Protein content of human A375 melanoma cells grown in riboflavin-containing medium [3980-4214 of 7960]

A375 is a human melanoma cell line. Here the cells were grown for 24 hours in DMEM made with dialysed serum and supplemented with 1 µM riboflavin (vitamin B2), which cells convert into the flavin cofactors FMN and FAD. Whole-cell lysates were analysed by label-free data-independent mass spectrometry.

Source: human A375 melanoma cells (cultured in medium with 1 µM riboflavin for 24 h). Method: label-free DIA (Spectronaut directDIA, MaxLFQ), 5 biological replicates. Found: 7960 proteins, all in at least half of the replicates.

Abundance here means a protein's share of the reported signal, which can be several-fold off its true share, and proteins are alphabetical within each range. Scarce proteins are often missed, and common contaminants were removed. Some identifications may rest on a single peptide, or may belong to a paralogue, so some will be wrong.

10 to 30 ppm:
* ADAM9 – Disintegrin and metalloproteinase domain-containing protein 9 [Q13443]
* ADGRV1 – Adhesion G-protein coupled receptor V1 [Q8WXG9]
* ADPRM – Manganese-dependent ADP-ribose/CDP-alcohol diphosphatase [Q3LIE5]
* AFAP1L2 – Actin filament-associated protein 1-like 2 [Q8N4X5]
* AFF4 – AF4/FMR2 family member 4 [Q9UHB7]
* AGTRAP – Type-1 angiotensin II receptor-associated protein [Q6RW13]
* AK4 – Adenylate kinase 4, mitochondrial [P27144]
* AKR1C3 – Aldo-keto reductase family 1 member C3 [P42330]
* ALG13 – UDP-N-acetylglucosamine transferase subunit ALG13 [Q9NP73]
* ALG8 – Dolichyl pyrophosphate Glc1Man9GlcNAc2 alpha-1,3-glucosyltransferase [Q9BVK2]
* ANKZF1 – tRNA endonuclease ANKZF1 [Q9H8Y5]
* APBB2 – Amyloid beta precursor protein binding family B member 2 [Q92870]
* ARAP3 – Arf-GAP with Rho-GAP domain, ANK repeat and PH domain-containing protein 3 [Q8WWN8]
* ARFGAP3 – ADP-ribosylation factor GTPase-activating protein 3 [Q9NP61]
* ARFIP2 – Arfaptin-2 [P53365]
* ARL6 – ADP-ribosylation factor-like protein 6 [Q9H0F7]
* ARPIN – Arpin [Q7Z6K5]
* ATG13 – Autophagy-related protein 13 [O75143]
* ATG9A – Autophagy-related protein 9A [Q7Z3C6]
* BCAS2 – Pre-mRNA-splicing factor SPF27 [O75934]
* C1orf198 – Uncharacterized protein C1orf198 [Q9H425]
* C9orf78 – Splicing factor C9orf78 [Q9NZ63]
* CAPS – Calcyphosin [Q13938]
* CARD19 – Caspase recruitment domain-containing protein 19 [Q96LW7]
* CBS – Cystathionine beta-synthase [P35520]
* CCDC134 – Coiled-coil domain-containing protein 134 [Q9H6E4]
* CCNL1 – Cyclin-L1 [Q9UK58]
* CDC42SE2 – CDC42 small effector protein 2 [Q9NRR3]
* CDC45 – Cell division control protein 45 homolog [O75419]
* CDIPT – CDP-diacylglycerol--inositol 3-phosphatidyltransferase [O14735]
* CDK13 – Cyclin-dependent kinase 13 [Q14004]
* CHPT1 – Cholinephosphotransferase 1 [Q8WUD6]
* CHTF8 – Chromosome transmission fidelity protein 8 homolog [P0CG13]
* CNOT11 – CCR4-NOT transcription complex subunit 11 [Q9UKZ1]
* CNOT4 – CCR4-NOT transcription complex subunit 4 [O95628]
* COG4 – Conserved oligomeric Golgi complex subunit 4 [Q9H9E3]
* COG5 – Conserved oligomeric Golgi complex subunit 5 [Q9UP83]
* COL6A1 – Collagen alpha-1(VI) chain [P12109]
* COPZ2 – Coatomer subunit zeta-2 [Q9P299]
* COQ7 – NADPH-dependent 3-demethoxyubiquinone 3-hydroxylase, mitochondrial [Q99807]
* COX5A – Cytochrome c oxidase subunit 5A, mitochondrial [P20674]
* CSNK1E – Casein kinase I isoform epsilon [P49674]
* CTDNEP1 – CTD nuclear envelope phosphatase 1 [O95476]
* CUX2 – Homeobox protein cut-like 2 [O14529]
* CYTH2 – Cytohesin-2 [Q99418]
* DAB2 – Disabled homolog 2 [P98082]
* DAPK3 – Death-associated protein kinase 3 [O43293]
* DCTN5 – Dynactin subunit 5 [Q9BTE1]
* DDX28 – Probable ATP-dependent RNA helicase DDX28 [Q9NUL7]
* DOCK4 – Dedicator of cytokinesis protein 4 [Q8N1I0]
* DYNC2I2 – Cytoplasmic dynein 2 intermediate chain 2 [Q96EX3]
* EDRF1 – Erythroid differentiation-related factor 1 [Q3B7T1]
* ENDOG – Endonuclease G, mitochondrial [Q14249]
* FAM114A2 – Protein FAM114A2 [Q9NRY5]
* FAM83D – Protein FAM83D [Q9H4H8]
* FBXO3 – F-box only protein 3 [Q9UK99]
* FECH – Ferrochelatase, mitochondrial [P22830]
* FIBP – Acidic fibroblast growth factor intracellular-binding protein [O43427]
* FIGNL1 – Fidgetin-like protein 1 [Q6PIW4]
* FKBP9 – Peptidyl-prolyl cis-trans isomerase FKBP9 [O95302]
* FLRT3 – Leucine-rich repeat transmembrane protein FLRT3 [Q9NZU0]
* FNBP4 – Formin-binding protein 4 [Q8N3X1]
* FRMD4A – FERM domain-containing protein 4A [Q9P2Q2]
* FYTTD1 – UAP56-interacting factor [Q96QD9]
* GARRE1 – Granule associated Rac and RHOG effector protein 1 [O15063]
* GCFC2 – Intron Large complex component GCFC2 [P16383]
* GDAP2 – Ganglioside-induced differentiation-associated protein 2 [Q9NXN4]
* GGCX – Vitamin K-dependent gamma-carboxylase [P38435]
* GINS1 – DNA replication complex GINS protein PSF1 [Q14691]
* GLT8D1 – Glycosyltransferase 8 domain-containing protein 1 [Q68CQ7]
* GMPR2 – GMP reductase 2 [Q9P2T1]
* GNB4 – Guanine nucleotide-binding protein subunit beta-4 [Q9HAV0]
* GPNMB – Transmembrane glycoprotein NMB [Q14956]
* GPRC5A – Retinoic acid-induced protein 3 [Q8NFJ5]
* GTPBP10 – GTP-binding protein 10 [A4D1E9]
* H3-3A – Histone H3.3 [P84243]
* HBS1L – HBS1-like protein [Q9Y450]
* HOOK3 – Protein Hook homolog 3 [Q86VS8]
* HS2ST1 – Heparan sulfate 2-O-sulfotransferase 1 [Q7LGA3]
* HSF1 – Heat shock factor protein 1 [Q00613]
* IMPACT – Protein IMPACT [Q9P2X3]
* INCENP – Inner centromere protein [Q9NQS7]
* INPP5K – Inositol polyphosphate 5-phosphatase K [Q9BT40]
* INTS12 – Integrator complex subunit 12 [Q96CB8]
* INTS2 – Integrator complex subunit 2 [Q9H0H0]
* IPO11 – Importin-11 [Q9UI26]
* ITGB4 – Integrin beta-4 [P16144]
* KANK1 – KN motif and ankyrin repeat domain-containing protein 1 [Q14678]
* KATNB1 – Katanin p80 WD40 repeat-containing subunit B1 [Q9BVA0]
* KCTD3 – BTB/POZ domain-containing protein KCTD3 [Q9Y597]
* KCTD9 – BTB/POZ domain-containing protein KCTD9 [Q7L273]
* KEAP1 – Kelch-like ECH-associated protein 1 [Q14145]
* KIF14 – Kinesin-like protein KIF14 [Q15058]
* KIF15 – Kinesin-like protein KIF15 [Q9NS87]
* KLHL26 – Kelch-like protein 26 [Q53HC5]
* KRAS – GTPase KRas [P01116]
* L2HGDH – L-2-hydroxyglutarate dehydrogenase, mitochondrial [Q9H9P8]
* LDAH – Lipid droplet-associated hydrolase [Q9H6V9]
* LPGAT1 – Acyl-CoA:lysophosphatidylglycerol acyltransferase 1 [Q92604]
* LPP – Lipoma-preferred partner [Q93052]
* LRCH4 – Leucine-rich repeat and calponin homology domain-containing protein 4 [O75427]
* LRP8 – Low-density lipoprotein receptor-related protein 8 [Q14114]
* MAK16 – Protein MAK16 homolog [Q9BXY0]
* MBLAC2 – Acyl-coenzyme A thioesterase MBLAC2 [Q68D91]
* MBNL2 – Muscleblind-like protein 2 [Q5VZF2]
* MED10 – Mediator of RNA polymerase II transcription subunit 10 [Q9BTT4]
* MED18 – Mediator of RNA polymerase II transcription subunit 18 [Q9BUE0]
* MED30 – Mediator of RNA polymerase II transcription subunit 30 [Q96HR3]
* METTL14 – N(6)-adenosine-methyltransferase non-catalytic subunit METTL14 [Q9HCE5]
* METTL2A – tRNA N(3)-cytidine methyltransferase METTL2A [Q96IZ6]
* METTL9 – Protein-L-histidine N-pros-methyltransferase [Q9H1A3]
* MGME1 – Mitochondrial genome maintenance exonuclease 1 [Q9BQP7]
* MLLT1 – Protein ENL [Q03111]
* MMAB – Corrinoid adenosyltransferase MMAB [Q96EY8]
* MMTAG2 – Multiple myeloma tumor-associated protein 2 [Q9BU76]
* MOSPD2 – Motile sperm domain-containing protein 2 [Q8NHP6]
* MOV10 – Helicase MOV-10 [Q9HCE1]
* MPC2 – Mitochondrial pyruvate carrier 2 [O95563]
* MPDZ – Multiple PDZ domain protein [O75970]
* MPV17L2 – Mpv17-like protein 2 [Q567V2]
* MRPS14 – Small ribosomal subunit protein uS14m [O60783]
* MT-ND6 – NADH-ubiquinone oxidoreductase chain 6 [P03923]
* MTRR – Methionine synthase reductase [Q9UBK8]
* MUC16 – Mucin-16 [Q8WXI7]
* MYD88 – Myeloid differentiation primary response protein MyD88 [Q99836]
* NAA16 – N-alpha-acetyltransferase 16, NatA auxiliary subunit [Q6N069]
* NAA30 – N-alpha-acetyltransferase 30 [Q147X3]
* NBEA – Neurobeachin [Q8NFP9]
* NCAPD3 – Condensin-2 complex subunit D3 [P42695]
* NCEH1 – Neutral cholesterol ester hydrolase 1 [Q6PIU2]
* NFIB – Nuclear factor 1 B-type [O00712]
* NFYA – Nuclear transcription factor Y subunit alpha [P23511]
* NIPBL – Nipped-B-like protein [Q6KC79]
* NMI – N-myc-interactor [Q13287]
* NSMCE2 – E3 SUMO-protein ligase NSE2 [Q96MF7]
* NUMB – Protein numb homolog [P49757]
* NVL – Nuclear valosin-containing protein-like [O15381]
* PARG – Poly(ADP-ribose) glycohydrolase [Q86W56]
* PEF1 – Peflin [Q9UBV8]
* PLBD2 – Putative phospholipase B-like 2 [Q8NHP8]
* PLEKHF1 – Pleckstrin homology domain-containing family F member 1 [Q96S99]
* PNPLA2 – Patatin-like phospholipase domain-containing protein 2 [Q96AD5]
* POGLUT1 – Protein O-glucosyltransferase 1 [Q8NBL1]
* POLR3K – DNA-directed RNA polymerase III subunit RPC10 [Q9Y2Y1]
* POP4 – Ribonuclease P protein subunit p29 [O95707]
* PPP2R5D – Serine/threonine-protein phosphatase 2A 56 kDa regulatory subunit delta isoform [Q14738]
* PRAME – Melanoma antigen preferentially expressed in tumors [P78395]
* PRNP – Major prion protein [P04156]
* PROCR – Endothelial protein C receptor [Q9UNN8]
* PRPF18 – Pre-mRNA-splicing factor 18 [Q99633]
* PRR12 – Proline-rich protein 12 [Q9ULL5]
* PSME3IP1 – PSME3-interacting protein [Q9GZU8]
* PTDSS1 – Phosphatidylserine synthase 1 [P48651]
* PTPN9 – Tyrosine-protein phosphatase non-receptor type 9 [P43378]
* PWP1 – Periodic tryptophan protein 1 homolog [Q13610]
* RABAC1 – Prenylated Rab acceptor protein 1 [Q9UI14]
* RAD51 – DNA repair protein RAD51 homolog 1 [Q06609]
* RAF1 – RAF proto-oncogene serine/threonine-protein kinase [P04049]
* RAPGEF6 – Rap guanine nucleotide exchange factor 6 [Q8TEU7]
* RCOR3 – REST corepressor 3 [Q9P2K3]
* RDH14 – Retinol dehydrogenase 14 [Q9HBH5]
* REPS1 – RalBP1-associated Eps domain-containing protein 1 [Q96D71]
* REXO4 – RNA exonuclease 4 [Q9GZR2]
* RIOX1 – Ribosomal oxygenase 1 [Q9H6W3]
* RMND1 – Required for meiotic nuclear division protein 1 homolog [Q9NWS8]
* RNF31 – E3 ubiquitin-protein ligase RNF31 [Q96EP0]
* RNF5 – E3 ubiquitin-protein ligase RNF5 [Q99942]
* RNGTT – mRNA-capping enzyme [O60942]
* RPP25L – Ribonuclease P protein subunit p25-like protein [Q8N5L8]
* RPTOR – Regulatory-associated protein of mTOR [Q8N122]
* RSL24D1 – Probable ribosome biogenesis protein RLP24 [Q9UHA3]
* SAP130 – Histone deacetylase complex subunit SAP130 [Q9H0E3]
* SCAF1 – Splicing factor, arginine/serine-rich 19 [Q9H7N4]
* SDHC – Succinate dehydrogenase cytochrome b560 subunit, mitochondrial [Q99643]
* SDHD – Succinate dehydrogenase [ubiquinone] cytochrome b small subunit, mitochondrial [O14521]
* SEC24D – Protein transport protein Sec24D [O94855]
* SGTA – Small glutamine-rich tetratricopeptide repeat-containing protein alpha [O43765]
* SH3PXD2B – SH3 and PX domain-containing protein 2B [A1X283]
* SHKBP1 – SH3KBP1-binding protein 1 [Q8TBC3]
* SLC25A15 – Mitochondrial ornithine transporter 1 [Q9Y619]
* SMG9 – Nonsense-mediated mRNA decay factor SMG9 [Q9H0W8]
* SNX15 – Sorting nexin-15 [Q9NRS6]
* SNX18 – Sorting nexin-18 [Q96RF0]
* SOD2 – Superoxide dismutase [Mn], mitochondrial [P04179]
* SP1 – Transcription factor Sp1 [P08047]
* SPAST – Spastin [Q9UBP0]
* STK17A – Serine/threonine-protein kinase 17A [Q9UEE5]
* STK26 – Serine/threonine-protein kinase 26 [Q9P289]
* STRBP – Spermatid perinuclear RNA-binding protein [Q96SI9]
* STX16 – Syntaxin-16 [O14662]
* STX4 – Syntaxin-4 [Q12846]
* SUOX – Sulfite oxidase, mitochondrial [P51687]
* SVIP – Small VCP/p97-interacting protein [Q8NHG7]
* SYS1 – Protein SYS1 homolog [Q8N2H4]
* TADA1 – Transcriptional adapter 1 [Q96BN2]
* TAF12 – Transcription initiation factor TFIID subunit 12 [Q16514]
* TBC1D24 – TBC1 domain family member 24 [Q9ULP9]
* TCF20 – Transcription factor 20 [Q9UGU0]
* TMED1 – Transmembrane emp24 domain-containing protein 1 [Q13445]
* TMEM245 – Transmembrane protein 245 [Q9H330]
* TOP2B – DNA topoisomerase 2-beta [Q02880]
* TPM4 – Tropomyosin alpha-4 chain [P67936]
* TRAPPC12 – Trafficking protein particle complex subunit 12 [Q8WVT3]
* TRIM32 – E3 ubiquitin-protein ligase TRIM32 [Q13049]
* TRPV2 – Transient receptor potential cation channel subfamily V member 2 [Q9Y5S1]
* TSPAN13 – Tetraspanin-13 [O95857]
* TTC38 – Tetratricopeptide repeat protein 38 [Q5R3I4]
* TUBAL3 – Tubulin alpha chain-like 3 [A6NHL2]
* TUBGCP4 – Gamma-tubulin complex component 4 [Q9UGJ1]
* UBAC2 – Ubiquitin-associated domain-containing protein 2 [Q8NBM4]
* UBE2G1 – Ubiquitin-conjugating enzyme E2 G1 [P62253]
* UBR1 – E3 ubiquitin-protein ligase UBR1 [Q8IWV7]
* UBR7 – Putative E3 ubiquitin-protein ligase UBR7 [Q8N806]
* ULK1 – Serine/threonine-protein kinase ULK1 [O75385]
* UPRT – Uracil phosphoribosyltransferase homolog [Q96BW1]
* USE1 – Vesicle transport protein USE1 [Q9NZ43]
* USF1 – Upstream stimulatory factor 1 [P22415]
* USP28 – Ubiquitin carboxyl-terminal hydrolase 28 [Q96RU2]
* VAMP2 – Vesicle-associated membrane protein 2 [P63027]
* VPS33B – Vacuolar protein sorting-associated protein 33B [Q9H267]
* VPS35L – VPS35 endosomal protein-sorting factor-like [Q7Z3J2]
* VPS52 – Vacuolar protein sorting-associated protein 52 homolog [Q8N1B4]
* WASHC4 – WASH complex subunit 4 [Q2M389]
* WDR73 – Integrator complex assembly factor WDR73 [Q6P4I2]
* WNK4 – Serine/threonine-protein kinase WNK4 [Q96J92]
* WWTR1 – WW domain-containing transcription regulator protein 1 [Q9GZV5]
* YES1 – Tyrosine-protein kinase Yes [P07947]
* YIPF3 – Protein YIPF3 [Q9GZM5]
* YPEL5 – Protein yippee-like 5 [P62699]
* ZDHHC5 – Palmitoyltransferase ZDHHC5 [Q9C0B5]
* ZFAND5 – AN1-type zinc finger protein 5 [O76080]
* ZFAND6 – AN1-type zinc finger protein 6 [Q6FIF0]
* ZFYVE16 – Zinc finger FYVE domain-containing protein 16 [Q7Z3T8]
* ZNF217 – Zinc finger protein 217 [O75362]
* ZNF687 – Zinc finger protein 687 [Q8N1G0]